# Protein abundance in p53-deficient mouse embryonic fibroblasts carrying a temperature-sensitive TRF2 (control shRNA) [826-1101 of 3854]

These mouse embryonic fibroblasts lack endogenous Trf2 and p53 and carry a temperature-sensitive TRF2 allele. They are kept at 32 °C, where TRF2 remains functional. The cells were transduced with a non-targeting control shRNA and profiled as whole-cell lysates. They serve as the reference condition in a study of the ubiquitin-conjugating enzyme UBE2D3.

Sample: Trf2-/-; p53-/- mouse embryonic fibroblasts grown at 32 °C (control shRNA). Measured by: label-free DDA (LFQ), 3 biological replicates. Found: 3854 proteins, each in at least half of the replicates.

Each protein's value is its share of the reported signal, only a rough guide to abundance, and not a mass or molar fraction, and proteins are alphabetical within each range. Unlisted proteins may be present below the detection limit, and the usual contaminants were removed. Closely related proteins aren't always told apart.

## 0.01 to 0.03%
  Aacs [Q9D2R0]
  Abcf1 [Q6P542]
  Abcf2 [Q99LE6]
  Acaa1a [Q921H8]
  Acadl [P51174]
  Acat2 [Q8CAY6]
  Acot13 [Q9CQR4]
  Acot7 [Q91V12]
  Actl6a [Q9Z2N8]
  Adrm1 [Q9JKV1]
  Ahcyl1 [Q80SW1]
  Aip [O08915]
  Aldh1a1 [P24549]
  Aldh9a1 [Q9JLJ2]
  Ap2a2 [P17427]
  Ap2m1 [P84091]
  Arhgap1 [Q5FWK3]
  Arl8a [Q8VEH3]
  Atg7 [Q9D906]
  Atl3 [Q91YH5]
  Atox1 [O08997]
  Atp6v1b2 [P62814]
  Atp6v1c1 [Q9Z1G3]
  Atp6v1h [Q8BVE3]
  Bag6 [Q9Z1R2]
  Blvrb [Q923D2]
  Bpnt1 [Q9Z0S1]
  Bri3bp [Q8BXV2]
  Brix1 [Q9DCA5]
  Capg [P24452]
  Capn2 [O08529]
  Cbx5 [Q61686]
  Cd151 [O35566]
  Chchd3 [Q9CRB9]
  Chd4 [Q6PDQ2]
  Chmp4b [Q9D8B3]
  Chordc1 [Q9D1P4]
  Chtop [Q9CY57]
  Cirbp [P60824]
  Cops2 [P61202]
  Cops5 [O35864]
  Cops6 [O88545]
  Coro1b [Q9WUM3]
  Cox4i1 [P19783]
  Cox6c [Q9CPQ1]
  Cpne1 [Q8C166]
  Csde1 [Q91W50]
  Csnk2a1 [Q60737]
  Csnk2a2 [O54833]
  Csnk2b [P67871]
  Ctsa [P16675]
  Ctsd [P18242]
  Ctsz [Q9WUU7]
  Cul1 [Q9WTX6]
  Cyp51a1 [Q8K0C4]
  Ddt [O35215]
  Dlat [Q8BMF4]
  Dnajc7 [Q9QYI3]
  Dnajc8 [Q6NZB0]
  Dnm2 [P39054]
  Dnpep [Q9Z2W0]
  Dync1i2 [O88487]
  Eci1 [P42125]
  Eif1/Eif1b [P48024]
  Eif4g2 [Q62448]
  Eif5 [P59325]
  Emd [O08579]
  Epb41 [P48193]
  Epb41l2 [O70318]
  Epb41l3 [Q9WV92]
  Ergic1 [Q9DC16]
  Erh [P84089]
  Ewsr1 [Q61545]
  Far1 [Q922J9]
  Farsa [Q8C0C7]
  Fen1 [P39749]
  Fermt2 [Q8CIB5]
  Fhl1 [P97447]
  Fis1 [Q9CQ92]
  Fkbp3 [Q62446]
  Fkbp9 [Q9Z247]
  Fnta [Q61239]
  Fv4 [P10404]
  Gaa [P70699]
  Glg1 [Q61543]
  Glo1 [Q9CPU0]
  Gm2a [Q60648]
  Gmfb [Q9CQI3]
  Gnb1 [P62874]
  Gorasp2 [Q99JX3]
  Gpnmb [Q99P91]
  Gss [P51855]
  Gstm1 [P10649]
  Gusb [P12265]
  Hadhb [Q99JY0]
  Hdac1 [O09106]
  Hdac2 [P70288]
  Hdlbp [Q8VDJ3]
  Hk1 [P17710]
  Hmbs [P22907]
  Hmgb3 [O54879]
  Hnrnpll [Q921F4]
  Hnrnpul2 [Q00PI9]
  Hsd17b4 [P51660]
  Hspa1a/Hspa1b [Q61696]
  Iars1 [Q8BU30]
  Idi1 [P58044]
  Ilf2 [Q9CXY6]
  Ipo4 [Q8VI75]
  Ipo7 [Q9EPL8]
  Irf2bp2 [E9Q1P8]
  Jpt2 [Q6PGH2]
  Kif5b [Q61768]
  Ktn1 [Q61595]
  Lars1 [Q8BMJ2]
  Lima1 [Q9ERG0]
  Lonp1 [Q8CGK3]
  Lta4h [P24527]
  Luc7l2 [Q7TNC4]
  Macroh2a1 [Q9QZQ8]
  Macroh2a2 [Q8CCK0]
  Man2a1 [P27046]
  Mbnl2 [Q8C181]
  Mcm3 [P25206]
  Mcm6 [P97311]
  Mcu [Q3UMR5]
  Mme [Q61391]
  Mov10 [P23249]
  Mri1 [Q9CQT1]
  Mrpl12 [Q9DB15]
  Msh6 [P54276]
  Mta2 [Q9R190]
  Mthfd1 [Q922D8]
  Mtrex [Q9CZU3]
  Myef2 [Q8C854]
  Naa50 [Q6PGB6]
  Nae1 [Q8VBW6]
  Nans [Q99J77]
  Nap1l4 [Q78ZA7]
  Napa [Q9DB05]
  Ndufb10 [Q9DCS9]
  Nedd8 [P29595]
  Niban2 [Q8R1F1]
  Nmt2 [O70311]
  Nomo1 [Q6GQT9]
  Nop2 [Q922K7]
  Nploc4 [P60670]
  Nsun2 [Q1HFZ0]
  Nt5c [Q9JM14]
  Nt5c2 [Q3V1L4]
  Nucks1 [Q80XU3]
  Nudt21 [Q9CQF3]
  Numa1 [E9Q7G0]
  Nup155 [Q99P88]
  Nup98 [Q6PFD9]
  Ogdh [Q60597]
  Ogfr [Q99PG2]
  Pabpn1 [Q8CCS6]
  Pafah1b1 [P63005]
  Pafah1b3 [Q61205]
  Pak2 [Q8CIN4]
  Pcmt1 [P23506]
  Pcnp [Q6P8I4]
  Pdcd11 [Q6NS46]
  Pdcd6 [P12815]
  Pdha1 [P35486]
  Pes1 [Q9EQ61]
  Pfas [Q5SUR0]
  Pfkm [P47857]
  Pfn2 [Q9JJV2]
  Pgam5 [Q8BX10]
  Pgls [Q9CQ60]
  Pgm1 [Q9D0F9]
  Pgm2 [Q7TSV4]
  Pgrmc1 [O55022]
  Phpt1 [Q9DAK9]
  Pin1 [Q9QUR7]
  Pitpna [P53810]
  Pitpnb [P53811]
  Pla2g4a [P47713]
  Plaa [P27612]
  Plgrkt [Q9D3P8]
  Pnn [O35691]
  Pnp [P23492]
  Por [P37040]
  Prkaca [P05132]
  Prkcsh [O08795]
  Prmt1 [Q9JIF0]
  Prpf40a [Q9R1C7]
  Prrc2c [Q3TLH4]
  Psph [Q99LS3]
  Ptgr1 [Q91YR9]
  Ptpn11 [P35235]
  Puf60 [Q3UEB3]
  Pycr2 [Q922Q4]
  Qars1 [Q8BML9]
  Rab10 [P61027]
  Rab1b [Q9D1G1]
  Rab8a [P55258]
  Ranbp3 [Q9CT10]
  Rbm28 [Q8CGC6]
  Rbm39 [Q8VH51]
  Rbm5 [Q91YE7]
  Rbx1 [P62878]
  Rcn3 [Q8BH97]
  Rdx [P26043]
  Riok2 [Q9CQS5]
  Rnps1 [Q99M28]
  Rpl22l1 [Q9D7S7]
  Rpl37a [P61514]
  Rps27l [Q6ZWY3]
  Rps6ka3 [P18654]
  RTRAF [Q9CQE8]
  Ruvbl2 [Q9WTM5]
  Rwdd1 [Q9CQK7]
  Sap18 [O55128]
  Sdhb [Q9CQA3]
  Serf2 [P84102]
  Sf3a1 [Q8K4Z5]
  Sf3a2 [Q62203]
  Sf3a3 [Q9D554]
  Skic8 [Q9ERF3]
  Slc3a2 [P10852]
  Slirp [Q9D8T7]
  Smarca5 [Q91ZW3]
  Smarcc2 [Q6PDG5]
  Smc1a [Q9CU62]
  Sms [P97355]
  Snrpa1 [P57784]
  Snx12 [O70493]
  Snx2 [Q9CWK8]
  Snx5 [Q9D8U8]
  Spcs1 [Q9D958]
  Srp68 [Q8BMA6]
  Srrm2 [Q8BTI8]
  Stx12 [Q9ER00]
  Sub1 [P11031]
  Supt16h [Q920B9]
  Surf4 [Q64310]
  Syap1 [Q9D5V6]
  Tbc1d15 [Q9CXF4]
  Tbcb [Q9D1E6]
  Tcea1 [P10711]
  Thrap3 [Q569Z6]
  Timm50 [Q9D880]
  Tmed10 [Q9D1D4]
  Tmed9 [Q99KF1]
  Tmem109 [Q3UBX0]
  Tnpo3 [Q6P2B1]
  Tpp2 [Q64514]
  Tra2b [P62996]
  Trub2 [Q91WG3]
  Tsn [Q62348]
  Tsnax [Q9QZE7]
  Txndc17 [Q9CQM5]
  Uba3 [Q8C878]
  Uba6 [Q8C7R4]
  Ubap2l [Q80X50]
  Ube2k [P61087]
  Ube4b [Q9ES00]
  Ufd1 [P70362]
  Upf1 [Q9EPU0]
  Uqcrc1 [Q9CZ13]
  Uso1 [Q9Z1Z0]
  Usp39 [Q3TIX9]
  Usp9x [P70398]
  Vamp8 [O70404]
  Vapb [Q9QY76]
  Vps26a [P40336]
  Vps29 [Q9QZ88]
  Vwa5a [Q99KC8]
  Wars1 [P32921]
  Wdr12 [Q9JJA4]
  Xpnpep1 [Q6P1B1]
  Zmpste24 [Q80W54]
  Znf207 [Q9JMD0]